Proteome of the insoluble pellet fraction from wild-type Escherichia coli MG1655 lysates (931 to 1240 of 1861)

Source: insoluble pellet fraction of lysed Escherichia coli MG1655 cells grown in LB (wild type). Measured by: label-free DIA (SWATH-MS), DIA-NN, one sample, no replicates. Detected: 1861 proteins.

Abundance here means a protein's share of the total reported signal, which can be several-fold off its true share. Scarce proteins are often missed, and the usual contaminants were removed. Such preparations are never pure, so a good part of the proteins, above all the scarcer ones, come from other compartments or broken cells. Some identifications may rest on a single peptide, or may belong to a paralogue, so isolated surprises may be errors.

Inner membrane protein YghB (yghB): 80 ppm, known location: cell inner membrane; Universal stress protein E (uspE): 79 ppm, known location: cytoplasm; Uncharacterized protein YbjN (ybjN): 79 ppm; Galactose/methyl galactoside import ATP-binding protein MglA (mglA): 79 ppm, known location: cell inner membrane; Iron-binding protein IscA (iscA): 78 ppm; Uncharacterized protein YibL (yibL): 78 ppm, known location: cytoplasm; Ribosomal RNA large subunit methyltransferase E (rlmE): 78 ppm, known location: cytoplasm; Methionyl-tRNA formyltransferase (fmt): 78 ppm; DNA-binding transcriptional dual regulator OxyR (oxyR): 77 ppm; Xaa-Pro aminopeptidase (pepP): 77 ppm, known location: cytoplasm; Phage shock protein A (pspA): 77 ppm, known location: cytoplasm and cell inner membrane; ATP-dependent 6-phosphofructokinase isozyme 2 (pfkB): 76 ppm; 3,4-dihydroxy-2-butanone 4-phosphate synthase (ribB): 76 ppm, known location: cell membrane; UPF0227 protein YcfP (ycfP): 76 ppm; L-cystine transport system ATP-binding protein TcyN (tcyN): 76 ppm, known location: cell inner membrane; tRNA (cytidine/uridine-2'-O-)-methyltransferase TrmJ (trmJ): 75 ppm, known location: cytoplasm; Sensor histidine kinase EnvZ (envZ): 75 ppm, known location: cell inner membrane; tRNA-specific 2-thiouridylase MnmA (mnmA): 75 ppm, known location: cytoplasm; Cytidylate kinase (cmk): 75 ppm, known location: cytoplasm; S-adenosylmethionine:tRNA ribosyltransferase-isomerase (queA): 74 ppm, known location: cytoplasm; UPF0149 protein YgfB (ygfB): 74 ppm; ATP-dependent RNA helicase DeaD (deaD): 74 ppm, known location: cytoplasm; Protein YjdM (yjdM): 74 ppm; Ribonucleotide monophosphatase NagD (nagD): 73 ppm; Cell division protein ZapA (zapA): 73 ppm, known location: cytoplasm; UPF0250 protein YbeD (ybeD): 73 ppm; Uncharacterized protein YbiB (ybiB): 73 ppm; Uncharacterized protein YjjI (yjjI): 73 ppm; Pantothenate synthetase (panC): 73 ppm, known location: cytoplasm.
Glutaredoxin 3 (grxC): 73 ppm; ATP-dependent dethiobiotin synthetase BioD 2 (bioD2): 73 ppm, known location: cytoplasm; CDP-diacylglycerol--serine O-phosphatidyltransferase PssA (pssA): 73 ppm, known location: cytoplasm and cell inner membrane; tRNA sulfurtransferase (thiI): 73 ppm, known location: cytoplasm; 23S rRNA (guanosine-2'-O-)-methyltransferase RlmB (rlmB): 72 ppm, known location: cytoplasm; HTH-type transcriptional regulator CysB (cysB): 72 ppm, known location: cytoplasm; Sigma-E factor regulatory protein RseB (rseB): 72 ppm, known location: periplasm; Type IV methyl-directed restriction enzyme EcoKMrr (mrr): 72 ppm; Ribosome-associated ATPase (rbbA): 72 ppm, known location: cell inner membrane; Replication restart protein PriC (priC): 72 ppm; Rhomboid protease GlpG (glpG): 72 ppm, known location: cell inner membrane; Ubiquinone biosynthesis accessory factor UbiJ (ubiJ): 72 ppm, known location: cytoplasm; Ion-translocating oxidoreductase complex subunit C (rsxC): 71 ppm, known location: cell inner membrane; Glutaminase 1 (glsA1): 71 ppm; dITP/XTP pyrophosphatase (rdgB): 71 ppm; Methylglyoxal synthase (mgsA): 71 ppm, known location: cytoplasm; Gamma-glutamyl phosphate reductase (proA): 71 ppm, known location: cytoplasm; Pyrimidine-specific ribonucleoside hydrolase RihA (rihA): 70 ppm; 4-hydroxy-tetrahydrodipicolinate reductase (dapB): 70 ppm, known location: cytoplasm; Metalloprotease TldD (tldD): 70 ppm; Putrescine export system ATP-binding protein SapF (sapF): 70 ppm, known location: cell inner membrane; L-lactate permease (lldP): 69 ppm, known location: cell inner membrane; 3-deoxy-manno-octulosonate cytidylyltransferase (kdsB): 69 ppm, known location: cytoplasm; Fatty acid metabolism regulator protein (fadR): 69 ppm, known location: cytoplasm; Uncharacterized protein YfhG (yfhG): 69 ppm; Chromosome partition protein MukB (mukB): 69 ppm, known location: cytoplasm and nucleoid; DNA topoisomerase 4 subunit A (parC): 69 ppm, known location: cell membrane; Ribosomal large subunit pseudouridine synthase C (rluC): 69 ppm; Valine--pyruvate aminotransferase (avtA): 69 ppm, known location: cytoplasm.
Ribosomal RNA large subunit methyltransferase I (rlmI): 69 ppm, known location: cytoplasm; Hydroxyacylglutathione hydrolase GloC (gloC): 69 ppm; Lipopolysaccharide core heptose(II) kinase WaaY (waaY): 69 ppm; Dual-specificity RNA methyltransferase RlmN (rlmN): 68 ppm, known location: cytoplasm; DNA-binding transcriptional activator EvgA (evgA): 68 ppm, known location: cytoplasm; Acyl-coenzyme A dehydrogenase (fadE): 68 ppm; D-alanyl-D-alanine carboxypeptidase DacB (dacB): 68 ppm, known location: periplasm; tRNA (guanine-N(1)-)-methyltransferase (trmD): 68 ppm, known location: cytoplasm; Porphobilinogen deaminase (hemC): 68 ppm; N-acetylmannosamine kinase (nanK): 68 ppm; Multifunctional Ser/Thr-tRNA deacylase ProXp-y (proXp-y): 68 ppm, known location: cytoplasm; Outer membrane lipoprotein Blc (blc): 68 ppm, known location: cell outer membrane; Fructose-1,6-bisphosphatase 1 class 2 (glpX): 67 ppm, known location: cytoplasm; Thiosulfate sulfurtransferase YnjE (ynjE): 67 ppm, known location: periplasm; Aspartate carbamoyltransferase catalytic subunit (pyrB): 67 ppm; Uncharacterized protein YjaG (yjaG): 67 ppm; Thiosulfate sulfurtransferase YgaP (ygaP): 67 ppm, known location: cell inner membrane; Zinc transport protein ZntB (zntB): 67 ppm, known location: cell inner membrane; Membrane-bound lytic murein transglycosylase B (mltB): 66 ppm, known location: cell outer membrane; Protein YrdA (yrdA): 66 ppm; Pyrroloquinoline quinone transporter (pqqU): 66 ppm, known location: cell outer membrane; Probable Fe(2+)-trafficking protein (yggX): 66 ppm; Bifunctional purine biosynthesis protein PurH (purH): 66 ppm; Ribokinase (rbsK): 66 ppm, known location: cytoplasm; Transcriptional regulatory protein RcsB (rcsB): 66 ppm; Uncharacterized protein YobH (yobH): 66 ppm; UPF0352 protein YejL (yejL): 65 ppm; Class B acid phosphatase (aphA): 65 ppm, known location: periplasm; Flavohemoprotein (hmp): 65 ppm, known location: cytoplasm.
Tetraacyldisaccharide 4'-kinase (lpxK): 65 ppm; DNA ligase (ligA): 65 ppm; Transketolase 2 (tktB): 65 ppm; Toxin-antitoxin biofilm protein TabA (tabA): 65 ppm; tRNA threonylcarbamoyladenosine biosynthesis protein TsaB (tsaB): 65 ppm, known location: cytoplasm; Uncharacterized protein YhfK (yhfK): 65 ppm, known location: cell membrane; 3-dehydroquinate synthase (aroB): 64 ppm, known location: cytoplasm; Phosphocarrier protein HPr (ptsH): 64 ppm, known location: cytoplasm; Aromatic-amino-acid aminotransferase (tyrB): 64 ppm, known location: cytoplasm; Anaerobic C4-dicarboxylate transporter DcuC (dcuC): 64 ppm, known location: cell inner membrane; Dual-action ribosomal maturation protein DarP (darP): 64 ppm, known location: cytoplasm; Phosphohistidine phosphatase SixA (sixA): 63 ppm; Lipopolysaccharide heptosyltransferase 2 (waaF): 63 ppm; Thymidine phosphorylase (deoA): 63 ppm; Voltage-gated potassium channel Kch (kch): 63 ppm, known location: cell inner membrane; Probable transcriptional regulatory protein YeeN (yeeN): 63 ppm, known location: cytoplasm; Cell division protein FtsA (ftsA): 63 ppm, known location: cell inner membrane; Protein YfgG (yfgG): 63 ppm, known location: cell inner membrane; Inner membrane protein YejM (yejM): 63 ppm, known location: cell inner membrane; GTPase HflX (hflX): 62 ppm, known location: cytoplasm; Nickel-binding periplasmic protein (nikA): 61 ppm, known location: periplasm; Glutamate--cysteine ligase (gshA): 61 ppm; Hexitol phosphatase B (hxpB): 61 ppm; Inorganic triphosphatase (ygiF): 61 ppm; Bacteriophage adsorption protein A (nfrA): 61 ppm, known location: cell outer membrane; Periplasmic murein peptide-binding protein MppA (mppA): 61 ppm, known location: periplasm; Hydrogenase maturation factor HypB (hypB): 61 ppm; Murein hydrolase activator EnvC (envC): 61 ppm, known location: periplasm; Ribose import ATP-binding protein RbsA (rbsA/araG): 60 ppm, known location: cell inner membrane.
Putative HNH nuclease YajD (yajD): 60 ppm; Intermembrane phospholipid transport system permease protein MlaE (mlaE): 60 ppm, known location: cell inner membrane; 2-C-methyl-D-erythritol 2,4-cyclodiphosphate synthase (ispF): 60 ppm; Pyridoxine/pyridoxamine 5'-phosphate oxidase (pdxH): 60 ppm; 1,4-alpha-glucan branching enzyme GlgB (glgB): 60 ppm; Small ribosomal subunit biogenesis GTPase RsgA (rsgA): 59 ppm, known location: cytoplasm; Uncharacterized protein YecJ (yecJ): 59 ppm; Probable phosphatase YcdX (ycdX): 59 ppm; Right origin-binding protein (rob): 59 ppm; High-affinity gluconate transporter (gntT): 59 ppm, known location: cell inner membrane; UDP-N-acetylglucosamine 2-epimerase (wecB): 59 ppm, known location: cytoplasm; GTPase Era (era): 59 ppm, known location: cytoplasm and cell inner membrane; RNA polymerase sigma factor RpoS (rpoS): 58 ppm, known location: cytoplasm; Alpha-ketoglutarate permease (kgtP): 58 ppm, known location: cell inner membrane; 3-dehydroquinate dehydratase (aroD): 58 ppm; Glutamate-pyruvate aminotransferase AlaC (alaC): 58 ppm, known location: cytoplasm; Thiol:disulfide interchange protein DsbC (dsbC): 57 ppm, known location: periplasm; Hydrogenase 2 maturation protease (hybD): 57 ppm; Glycerol-3-phosphate dehydrogenase [NAD(P)+] (gpsA): 57 ppm, known location: cytoplasm; Uncharacterized protein YkgG (ykgG): 56 ppm; Protein YeeZ (yeeZ): 56 ppm; Uncharacterized N-acetyltransferase YhbS (yhbS): 56 ppm; RutC family protein YoaB (yoaB): 56 ppm; Lactaldehyde reductase (fucO): 56 ppm; Cytochrome c-type biogenesis protein CcmF (ccmF): 56 ppm, known location: cell inner membrane; Thiol:disulfide interchange protein DsbD (dsbD): 56 ppm, known location: cell inner membrane; Sugar phosphatase YidA (yidA): 56 ppm; L-cystine-binding protein TcyJ (tcyJ): 56 ppm, known location: periplasm; Putative basic amino acid antiporter YfcC (yfcC): 55 ppm, known location: cell inner membrane.
3-deoxy-D-manno-octulosonate 8-phosphate phosphatase KdsC (kdsC): 55 ppm; Lysine-sensitive aspartokinase 3 (lysC): 55 ppm; Type I restriction enzyme EcoKI endonuclease subunit (hsdR): 55 ppm; PEP-dependent dihydroxyacetone kinase, dihydroxyacetone-binding subunit DhaK (dhaK): 55 ppm; Aldehyde reductase Ahr (ahr): 54 ppm; Dihydropteroate synthase (folP): 54 ppm; Cytochrome c-552 (nrfA): 54 ppm, known location: periplasm; Inducible lysine decarboxylase (cadA): 54 ppm, known location: cytoplasm; GTPase Der (der): 54 ppm; Acetyl-coenzyme A synthetase (acs): 54 ppm; Transcriptional regulatory protein RstA (rstA): 54 ppm, known location: cytoplasm; HTH-type transcriptional regulator HexR (hexR): 54 ppm; Multidrug resistance protein MdtA (mdtA): 54 ppm, known location: cell inner membrane; Nitrite reductase (NADH) large subunit (nirB): 54 ppm; UDP-N-acetyl-D-mannosamine dehydrogenase (wecC): 54 ppm; Arabinose 5-phosphate isomerase GutQ (gutQ): 54 ppm; Uncharacterized oxidoreductase YghA (yghA): 54 ppm; UPF0716 protein FxsA (fxsA): 54 ppm, known location: cell inner membrane; Epimerase family protein YfcH (yfcH): 53 ppm; Pyridoxal kinase PdxY (pdxY): 53 ppm; Uncharacterized protein YciO (yciO): 53 ppm; Aspartate carbamoyltransferase regulatory chain (pyrI): 53 ppm; AsmA family protein YhjG (yhjG): 53 ppm, known location: cell inner membrane; Uncharacterized protein YncE (yncE): 53 ppm; Fe(3+) dicitrate transport ATP-binding protein FecE (fecE): 52 ppm, known location: cell inner membrane; Low affinity potassium transport system protein Kup (kup): 52 ppm, known location: cell inner membrane; Putative monooxygenase YdhR (ydhR): 52 ppm; Sensor histidine kinase RcsC (rcsC): 52 ppm, known location: cell inner membrane; Cell division protein FtsB (ftsB): 52 ppm, known location: cell inner membrane.
Transcriptional regulator SlyA (slyA): 52 ppm; Serine acetyltransferase (cysE): 52 ppm, known location: cytoplasm; Pyridoxal phosphate phosphatase YbhA (ybhA): 52 ppm; Septum site-determining protein MinC (minC): 52 ppm; Malate synthase G (glcB): 52 ppm, known location: cytoplasm; Thiol:disulfide interchange protein DsbG (dsbG): 52 ppm, known location: periplasm; S-adenosylmethionine decarboxylase proenzyme (speD): 52 ppm; Phosphoribosylformylglycinamidine cyclo-ligase (purM): 51 ppm, known location: cytoplasm; Maltose O-acetyltransferase (maa): 51 ppm; NADPH:quinone oxidoreductase MdaB (mdaB): 51 ppm, known location: cytoplasm; Uncharacterized oxidoreductase YhhX (yhhX): 51 ppm; Sensor histidine kinase HprS (hprS): 50 ppm, known location: cell inner membrane; Uncharacterized protein YaiL (yaiL): 50 ppm; 2-dehydro-3-deoxygluconokinase (kdgK): 50 ppm; Magnesium and cobalt efflux protein CorC (corC): 50 ppm; HTH-type transcriptional regulator MalT (malT): 50 ppm; Uncharacterized protein YbjS (ybjS): 50 ppm; Uncharacterized protein YniB (yniB): 50 ppm, known location: cell membrane; Probable pyruvate-flavodoxin oxidoreductase (ydbK): 49 ppm; D-3-phosphoglycerate dehydrogenase (serA): 49 ppm; RNase adapter protein RapZ (rapZ): 49 ppm; Intermembrane phospholipid transporter YhdP (yhdP): 49 ppm, known location: cell inner membrane; Peptidyl-tRNA hydrolase (pth): 49 ppm, known location: cytoplasm; Zinc import ATP-binding protein ZnuC (znuC): 49 ppm, known location: cell inner membrane; tRNA pseudouridine synthase B (truB): 48 ppm; Uncharacterized HTH-type transcriptional regulator YciT (yciT): 48 ppm; Selenocysteine-specific elongation factor (selB): 48 ppm, known location: cytoplasm; Sensor protein BasS (basS): 48 ppm, known location: cell inner membrane; DNA topoisomerase 4 subunit B (parE): 48 ppm.
Glutamate/aspartate import ATP-binding protein GltL (gltL): 48 ppm, known location: cell inner membrane; Nucleoid-associated protein YejK (yejK): 48 ppm, known location: cytoplasm and nucleoid; Probable Ni/Fe-hydrogenase 2 b-type cytochrome subunit (hybB): 47 ppm, known location: cell inner membrane; Miniconductance mechanosensitive channel MscM (mscM): 47 ppm, known location: cell inner membrane; UDP-glucose 4-epimerase (galE): 47 ppm; UDP-N-acetylmuramoyl-L-alanyl-D-glutamate--2,6-diaminopimelate ligase (murE): 47 ppm, known location: cytoplasm; Replicative DNA helicase DnaB (dnaB): 47 ppm; Sulfite reductase [NADPH] flavoprotein alpha-component (cysJ): 47 ppm; Tautomerase PptA (pptA): 47 ppm, known location: cytoplasm; Pyridoxine/pyridoxal/pyridoxamine kinase (pdxK): 47 ppm; AMP nucleosidase (amn): 47 ppm; Multicopper oxidase CueO (cueO): 46 ppm, known location: periplasm; Signal transduction histidine-protein kinase BarA (barA): 46 ppm, known location: cell inner membrane; Peptide methionine sulfoxide reductase MsrA (msrA): 46 ppm; Probable galactarate/D-glucarate transporter GarP (garP): 46 ppm, known location: cell inner membrane; Nitrate/nitrite response regulator protein NarP (narP): 46 ppm; 4-aminobutyrate aminotransferase GabT (gabT): 46 ppm; Spermidine N(1)-acetyltransferase (speG): 45 ppm, known location: cytoplasm; Non-specific ribonucleoside hydrolase RihC (rihC): 45 ppm; 3-octaprenyl-4-hydroxybenzoate carboxy-lyase (ubiD): 45 ppm, known location: cell membrane; Ribosomal RNA small subunit methyltransferase B (rsmB): 45 ppm, known location: cytoplasm; UDP-3-O-(3-hydroxymyristoyl)glucosamine N-acyltransferase (lpxD): 45 ppm; Sensor protein PhoQ (phoQ): 45 ppm, known location: cell inner membrane; Protein ElaA (elaA): 45 ppm; Glutamate/aspartate import permease protein GltJ (gltJ): 45 ppm, known location: cell inner membrane; Uncharacterized HTH-type transcriptional regulator YieP (yieP): 44 ppm; Lipopolysaccharide heptosyltransferase 3 (waaQ): 44 ppm; Ribosomal protein L11 methyltransferase (prmA): 44 ppm, known location: cytoplasm; Histidine biosynthesis bifunctional protein HisB (hisB): 44 ppm, known location: cytoplasm.
Diaminopimelate epimerase (dapF): 44 ppm, known location: cytoplasm; Uncharacterized protein YiiQ (yiiQ): 44 ppm; NADH-quinone oxidoreductase subunit K (nuoK): 44 ppm, known location: cell inner membrane; OriC-binding nucleoid-associated protein (cnu): 44 ppm; Cyclic pyranopterin monophosphate synthase (moaC): 44 ppm; Oligoribonuclease (orn): 44 ppm, known location: cytoplasm; Lipopolysaccharide heptosyltransferase 1 (waaC): 44 ppm, known location: cell inner membrane; Pyrimidine/purine nucleoside phosphorylase (ppnP): 44 ppm; D-serine dehydratase (dsdA): 43 ppm; Uncharacterized protein YebG (yebG): 43 ppm; ATP-binding protein Uup (uup): 43 ppm, known location: cytoplasm; 7-carboxy-7-deazaguanine synthase (queE): 43 ppm; tRNA hydroxylation protein P (trhP): 43 ppm; Curved DNA-binding protein (cbpA): 43 ppm, known location: cytoplasm and nucleoid; Homoserine kinase (thrB): 43 ppm, known location: cytoplasm; tRNA modification GTPase MnmE (mnmE): 42 ppm, known location: cytoplasm; UPF0253 protein YaeP (yaeP): 42 ppm; 2-octaprenyl-6-methoxyphenol hydroxylase (ubiH): 42 ppm, known location: cytoplasm; L-fucose isomerase (fucI): 42 ppm, known location: cytoplasm; Flagellar protein FliL (fliL): 42 ppm, known location: cell inner membrane; Glutaredoxin 2 (grxB): 42 ppm; Octaprenyl diphosphate synthase (ispB): 42 ppm; Response regulator UvrY (uvrY): 42 ppm, known location: cytoplasm; Long-chain-fatty-acid--CoA ligase (fadD): 42 ppm, known location: cell membrane; Truncated inactive ribonuclease PH (rph): 42 ppm; Uncharacterized protein YigA (yigA): 42 ppm; Bifunctional chorismate mutase/prephenate dehydratase (pheA): 42 ppm, known location: cytoplasm; mRNA endoribonuclease toxin LS (rnlA): 42 ppm, known location: cytoplasm; Type-1 fimbrial protein, A chain (fimA): 42 ppm, known location: fimbrium.
Putrescine export system permease protein SapB (sapB): 42 ppm, known location: cell inner membrane; Altronate oxidoreductase (uxaB): 42 ppm; Trk system potassium uptake protein TrkA (trkA): 42 ppm, known location: cell inner membrane; Putative aga operon transcriptional repressor (agaR): 41 ppm; Uncharacterized protein YicN (yicN): 41 ppm; Uncharacterized protein YfgD (yfgD): 41 ppm; Ribosomal RNA large subunit methyltransferase J (rlmJ): 41 ppm; Ribosomal protein uL16 3-hydroxylase (roxA): 41 ppm; Isoaspartyl dipeptidase (iadA): 41 ppm, known location: cytoplasm; Phage shock protein B (pspB): 41 ppm, known location: cell inner membrane; Chromosome partition protein MukF (mukF): 41 ppm, known location: cytoplasm and nucleoid; Uncharacterized protein YeiS (yeiS): 41 ppm, known location: membrane; Queuine tRNA-ribosyltransferase (tgt): 41 ppm; Endonuclease 4 (nfo): 41 ppm; tRNA-dihydrouridine(20/20a) synthase (dusA): 41 ppm; Thymidylate synthase (thyA): 41 ppm, known location: cytoplasm; Glutathione import ATP-binding protein GsiA (gsiA): 41 ppm, known location: cell inner membrane; Macrolide export protein MacA (macA): 41 ppm, known location: cell inner membrane; Uncharacterized protein YkgE (ykgE): 40 ppm; Uncharacterized HTH-type transcriptional regulator YafC (yafC): 40 ppm; Thymidine kinase (tdk): 40 ppm, known location: cytoplasm; S-formylglutathione hydrolase FrmB (frmB): 40 ppm; Argininosuccinate lyase (argH): 40 ppm, known location: cytoplasm; Fosmidomycin resistance protein (fsr): 40 ppm, known location: cell inner membrane; Ribosome association toxin RatA (ratA): 40 ppm; Phosphoribosylformylglycinamidine synthase (purL): 40 ppm, known location: cytoplasm; Ribosome maturation factor RimP (rimP): 40 ppm, known location: cytoplasm; DNA-binding transcriptional dual regulator NagC (nagC): 40 ppm; 3'(2'),5'-bisphosphate nucleotidase CysQ (cysQ): 40 ppm, known location: cell inner membrane.
Periplasmic trehalase (treA): 40 ppm, known location: periplasm; Molybdopterin synthase catalytic subunit (moaE): 40 ppm; Protein tas (tas): 40 ppm; Phosphatidylglycerol--prolipoprotein diacylglyceryl transferase (lgt): 39 ppm, known location: cell inner membrane; Bifunctional aspartokinase/homoserine dehydrogenase 1 (thrA): 39 ppm; Probable iron export ATP-binding protein FetA (fetA): 39 ppm, known location: cell inner membrane; Uncharacterized protein YdiH (ydiH): 39 ppm; Peptidyl-prolyl cis-trans isomerase A (ppiA): 39 ppm, known location: periplasm; Uncharacterized protein YheO (yheO): 39 ppm; p-aminobenzoyl-glutamate hydrolase subunit A (abgA): 39 ppm; Acyl-CoA thioesterase 2 (tesB): 38 ppm; UDP-N-acetylmuramoyl-tripeptide--D-alanyl-D-alanine ligase (murF): 38 ppm, known location: cytoplasm; Lipopolysaccharide 1,2-glucosyltransferase (waaJ): 38 ppm, known location: cell inner membrane; tRNA uridine 5-carboxymethylaminomethyl modification enzyme MnmG (mnmG): 38 ppm, known location: cytoplasm; 1-deoxyxylulose-5-phosphate synthase YajO (yajO): 38 ppm; Adenine deaminase (ade): 38 ppm; dTDP-4-dehydrorhamnose 3,5-epimerase (rfbC): 38 ppm; Formate dehydrogenase, cytochrome b556(fdo) subunit (fdoI): 38 ppm, known location: cell inner membrane; Pyridoxal phosphate homeostasis protein (yggS): 38 ppm; Protein translocase subunit SecE (secE): 38 ppm, known location: cell inner membrane.